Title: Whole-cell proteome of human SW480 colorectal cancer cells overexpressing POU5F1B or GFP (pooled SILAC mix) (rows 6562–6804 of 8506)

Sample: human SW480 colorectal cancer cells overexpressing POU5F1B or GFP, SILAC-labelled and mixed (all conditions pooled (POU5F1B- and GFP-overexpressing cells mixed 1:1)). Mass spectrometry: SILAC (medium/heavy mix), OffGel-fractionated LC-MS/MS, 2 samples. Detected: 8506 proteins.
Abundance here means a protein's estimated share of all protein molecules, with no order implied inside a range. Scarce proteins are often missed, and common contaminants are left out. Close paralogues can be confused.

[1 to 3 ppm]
AarF domain-containing protein kinase 1 (ADCK1); Adenylate cyclase type 3 (ADCY3); AF4/FMR2 family member 1 (AFF1); Cytosolic carboxypeptidase 1 (AGTPBP1); S-adenosylmethionine decarboxylase proenzyme (AMD1); E3 ubiquitin-protein ligase AMFR (AMFR); AP-1 complex-associated regulatory protein (AP1AR); AP-3 complex subunit beta-2 (AP3B2); Aprataxin and PNK-like factor (APLF); Rho guanine nucleotide exchange factor 35 (ARHGEF35); Abnormal spindle-like microcephaly-associated protein (ASPM); ATPase family AAA domain-containing protein 5 (ATAD5); Potassium-transporting ATPase alpha chain 2 (ATP12A).
Attractin (ATRN); B9 domain-containing protein 2 (B9D2); Bridge-like lipid transfer protein family member 2 (BLTP2); Breast cancer metastasis-suppressor 1-like protein (BRMS1L); BTB/POZ domain-containing protein 2 (BTBD2); Butyrophilin subfamily 2 member A1 (BTN2A1); Phospholipid transfer protein C2CD2L (C2CD2L); Uncharacterized protein C6orf118 (C6orf118); UPF0669 protein C6orf120 (C6orf120); Uncharacterized protein C8orf76 (C8orf76/ZHX1-C8orf76); Uncharacterized protein C9orf85 (C9orf85); Coiled-coil domain-containing protein 126 (CCDC126); Coiled-coil domain-containing protein 28A (CCDC28A).
G1/S-specific cyclin-D3 (CCND3); Cyclin-L2 (CCNL2); Centromere protein U (CENPU); Centrosomal protein of 112 kDa (CEP112); Chromodomain-helicase-DNA-binding protein 3 (CHD3); Chromodomain-helicase-DNA-binding protein 6 (CHD6); Chromodomain-helicase-DNA-binding protein 8 (CHD8); Cytoskeleton-associated protein 2-like (CKAP2L); Claudin-1 (CLDN1); Claspin (CLSPN); Cap-specific mRNA (nucleoside-2'-O-)-methyltransferase 2 (CMTR2); Connector enhancer of kinase suppressor of ras 1 (CNKSR1); CCR4-NOT transcription complex subunit 6-like (CNOT6L).
CCR4-NOT transcription complex subunit 8 (CNOT8); Contactin-3 (CNTN3); Collagen alpha-1(XIII) chain (COL13A1); Cytochrome c oxidase assembly protein COX18, mitochondrial (COX18); CXXC-type zinc finger protein 5 (CXXC5); Protein DBF4 homolog A (DBF4); Triacylglycerol hydrolase DDHD2 (DDHD2); DENN domain-containing protein 11 (DENND11); Dynein axonemal heavy chain 3 (DNAH3); tRNA-dihydrouridine(20) synthase [NAD(P)+]-like (DUS2); Erythroid differentiation-related factor 1 (EDRF1); Eukaryotic elongation factor 2 kinase (EEF2K); ETS-related transcription factor Elf-2 (ELF2).
Engulfment and cell motility protein 3 (ELMO3); Ephrin type-B receptor 4 (EPHB4); Espin (ESPN); Ecotropic viral integration site 5 protein homolog (EVI5); EVI5-like protein (EVI5L); FERM, ARHGEF and pleckstrin domain-containing protein 2 (FARP2); F-box only protein 17 (FBXO17); F-box only protein 38 (FBXO38); F-box/WD repeat-containing protein 9 (FBXW9); FHF complex subunit HOOK-interacting protein 1B (FHIP1B); FLYWCH-type zinc finger-containing protein 1 (FLYWCH1); FAD-dependent oxidoreductase domain-containing protein 2 (FOXRED2); Fucose-1-phosphate guanylyltransferase (FPGT/TNNI3K).
Secreted frizzled-related protein 3 (FRZB); Non-lysosomal glucosylceramidase (GBA2); Ganglioside-induced differentiation-associated protein 1 (GDAP1); Ganglioside-induced differentiation-associated protein 2 (GDAP2); Glutamine--fructose-6-phosphate aminotransferase [isomerizing] 2 (GFPT2); Gap junction gamma-1 protein (GJC1); Glycerol-3-phosphate acyltransferase 4 (GPAT4); G patch domain-containing protein 2-like (GPATCH2L); Protein GPR108 (GPR108); Host cell factor 2 (HCFC2); HEAT repeat-containing protein 5A (HEATR5A); HLA class I histocompatibility antigen, alpha chain E (HLA-E); Homeobox-containing protein 1 (HMBOX1).
Putative hydroxypyruvate isomerase (HYI); Centriolar and ciliogenesis-associated protein HYLS1 (HYLS1); Little elongation complex subunit 1 (ICE1); Insulin-like growth factor 1 receptor (IGF1R); Immunoglobulin superfamily member 8 (IGSF8); Inhibitor of growth protein 1 (ING1); Chromatin-remodeling ATPase INO80 (INO80); Centromere protein R (ITGB3BP); Inositol-trisphosphate 3-kinase C (ITPKC); KAT8 regulatory NSL complex subunit 1 (KANSL1); KAT8 regulatory NSL complex subunit 3 (KANSL3); Katanin p60 ATPase-containing subunit A-like 1 (KATNAL1); KATNB1-like protein 1 (KATNBL1).
BTB/POZ domain-containing protein KCTD18 (KCTD18); BTB/POZ domain-containing protein KCTD20 (KCTD20); Keratinocyte differentiation factor 1 (KDF1); Protein KHNYN (KHNYN); Uncharacterized protein KIAA0930 (KIAA0930); Uncharacterized protein KIAA1671 (KIAA1671); Kelch-like protein 5 (KLHL5); Serine beta-lactamase-like protein LACTB, mitochondrial (LACTB); Laminin subunit beta-2 (LAMB2); La-related protein 1B (LARP1B); Protein lin-7 homolog B (LIN7B); Limb region 1 protein homolog (LMBR1); Leucine-rich repeat neuronal protein 4 (LRRN4).
Leucine-zipper-like transcriptional regulator 1 (LZTR1); Metastasis-associated in colon cancer protein 1 (MACC1); MAD2L1-binding protein (MAD2L1BP); Repressor of RNA polymerase III transcription MAF1 homolog (MAF1); Mastermind-like protein 1 (MAML1); Mannosyl-oligosaccharide 1,2-alpha-mannosidase IA (MAN1A1); Mitogen-activated protein kinase kinase kinase 4 (MAP3K4); N6-Methyl-AMP deaminase (MAPDA); DNA helicase MCM8 (MCM8); Mediator of RNA polymerase II transcription subunit 13-like (MED13L); MAX gene-associated protein (MGA); Monoglyceride lipase (MGLL); Melanoma-derived growth regulatory protein (MIA).
[F-actin]-monooxygenase MICAL2 (MICAL2); MHC class I polypeptide-related sequence B (MICB); Protein AF1q (MLLT11); MRN complex-interacting protein (MRNIP); Maestro heat-like repeat-containing protein family member 1 (MROH1); Large ribosomal subunit protein bL32m (MRPL32); E3 ubiquitin-protein ligase MSL2 (MSL2); Methionyl-tRNA formyltransferase, mitochondrial (MTFMT); Methylenetetrahydrofolate reductase (NADPH) (MTHFR); Myb-related protein B (MYBL2); Unconventional myosin-X (MYO10); Unconventional myosin-Vc (MYO5C); Myogenesis-regulating glycosidase (MYORG).
Next to BRCA1 gene 1 protein (NBR1); Nuclear receptor coactivator 7 (NCOA7); Protein NDRG2 (NDRG2); NF-kappa-B inhibitor epsilon (NFKBIE); NLR family member X1 (NLRX1); GATOR1 complex protein NPRL2 (NPRL2); Nuclear receptor subfamily 2 group C member 1 (NR2C1); Histone-lysine N-methyltransferase, H3 lysine-36 specific (NSD1); Histone-lysine N-methyltransferase NSD3 (NSD3); Outer dense fiber protein 2 (ODF2); 5-oxoprolinase (OPLAH); Bifunctional 3'-phosphoadenosine 5'-phosphosulfate synthase 2 (PAPSS2); Protein mono-ADP-ribosyltransferase PARP10 (PARP10).
All trans-polyprenyl-diphosphate synthase PDSS1 (PDSS1); Peroxisomal targeting signal 2 receptor (PEX7); E3 SUMO-protein ligase PIAS4 (PIAS4); Piezo-type mechanosensitive ion channel component 1 (PIEZO1); Pleckstrin homology domain-containing family A member 6 (PLEKHA6); Pleckstrin homology domain-containing family B member 2 (PLEKHB2); Centrosomal protein POC5 (POC5); Protein O-mannosyl-transferase 2 (POMT2); Apoptosis-stimulating of p53 protein 1 (PPP1R13B); Neurabin-1 (PPP1R9A); Proline and serine-rich protein 1 (PROSER1); Prospero homeobox protein 1 (PROX1); Proline-rich transmembrane protein 3 (PRRT3).
PWWP domain-containing protein 2A (PWWP2A); R3H and coiled-coil domain-containing protein 1 (R3HCC1); Rab GTPase-activating protein 1-like (RABGAP1L); Ras association domain-containing protein 5 (RASSF5); RNA-binding protein 20 (RBM20); Rabenosyn-5 (RBSN); RalBP1-associated Eps domain-containing protein 2 (REPS2); DNA-binding protein RFX5 (RFX5); Rho-related GTP-binding protein RhoD (RHOD); Antiviral innate immune response receptor RIG-I (RIGI); E3 ubiquitin-protein ligase RNF10 (RNF10); E3 ubiquitin-protein ligase RNF149 (RNF149); E3 ubiquitin-protein ligase RNF6 (RNF6).
Ras-responsive element-binding protein 1 (RREB1); RUN and FYVE domain-containing protein 2 (RUFY2); Serum amyloid A-1 protein (SAA1); Protein-associating with the carboxyl-terminal domain of ezrin (SCYL3); Sentrin-specific protease 6 (SENP6); Sentrin-specific protease 8 (SENP8); O-phosphoseryl-tRNA(Sec) selenium transferase (SEPSECS); Histone-lysine N-methyltransferase SETD1B (SETD1B); Histone-lysine N-methyltransferase SETMAR (SETMAR); Seizure 6-like protein 2 (SEZ6L2); Serine/threonine-protein kinase Sgk3 (SGK3); Sphingosine-1-phosphate phosphatase 1 (SGPP1); SH3 domain-binding glutamic acid-rich-like protein 2 (SH3BGRL2).
SH3 domain-binding protein 5-like (SH3BP5L); E3 ubiquitin-protein ligase SH3RF1 (SH3RF1); SH2 domain-containing adapter protein B (SHB); Single Ig IL-1-related receptor (SIGIRR); Solute carrier family 25 member 35 (SLC25A35); Mitoferrin-1 (SLC25A37); Mitochondrial outer membrane protein SLC25A46 (SLC25A46); Proton-coupled zinc antiporter SLC30A5 (SLC30A5); Zinc transporter ZIP6 (SLC39A6); Solute carrier organic anion transporter family member 4A1 (SLCO4A1); snRNA-activating protein complex subunit 1 (SNAPC1); Spermatogenesis-associated protein 33 (SPATA33); 3-oxo-5-alpha-steroid 4-dehydrogenase 1 (SRD5A1).
Single-stranded DNA-binding protein 2 (SSBP2/SSBP3); Protein phosphatase Slingshot homolog 1 (SSH1); CMP-N-acetylneuraminate-beta-galactosamide-alpha-2,3-sialyltransferase 1 (ST3GAL1); Starch-binding domain-containing protein 1 (STBD1); SCL-interrupting locus protein (STIL); Stromal interaction molecule 2 (STIM2); Serine/threonine-protein kinase 16 (STK16); Syntaxin-binding protein 4 (STXBP4); Synaptotagmin-like protein 1 (SYTL1); Transcription initiation factor TFIID subunit 1 (TAF1); Transcription initiation factor TFIID subunit 3 (TAF3); tRNA (guanosine(18)-2'-O)-methyltransferase TARBP1 (TARBP1); Protein TASOR 2 (TASOR2).
F-box-like/WD repeat-containing protein TBL1X (TBL1X/TBL1Y); Transcription factor 12 (TCF12); Trimethylguanosine synthase (TGS1); Tight junction protein ZO-3 (TJP3); Trafficking protein particle complex subunit 13 (TRAPPC13); Trafficking protein particle complex subunit 8 (TRAPPC8); E3 ubiquitin-protein ligase TRIM13 (TRIM13); E3 ubiquitin-protein ligase TRIM15 (TRIM15); E3 ubiquitin-protein ligase TRIM36 (TRIM36); Tripartite motif-containing protein 5 (TRIM5); tRNA (uracil-5-)-methyltransferase homolog B (TRMT2B); Transcription termination factor 1 (TTF1); Non-receptor tyrosine-protein kinase TYK2 (TYK2).
Ubiquitin-like protein 3 (UBL3); Ubiquitin carboxyl-terminal hydrolase 25 (USP25); Protein N-lysine methyltransferase METTL21D (VCPKMT); Vacuolar protein sorting-associated protein 54 (VPS54); von Willebrand factor A domain-containing protein 2 (VWA2); WD repeat-containing protein 76 (WDR76); WD repeat-containing protein 81 (WDR81); WD repeat-containing protein WRAP73 (WRAP73); Zinc finger and BTB domain-containing protein 40 (ZBTB40); Zinc finger and BTB domain-containing protein 43 (ZBTB43); rRNA N(6)-adenosine-methyltransferase ZCCHC4 (ZCCHC4); Zinc finger homeobox protein 3 (ZFHX3); Zinc finger protein 318 (ZNF318).
Zinc finger protein 362 (ZNF362); Zinc finger protein 526 (ZNF526); Zinc finger protein 579 (ZNF579); Zinc finger protein 587 (ZNF587/ZNF417); Zinc finger protein 608 (ZNF608); Zinc finger protein 609 (ZNF609); Zinc finger protein 765 (ZNF765); Zinc finger protein 770 (ZNF770); Zinc finger protein 845 (ZNF845).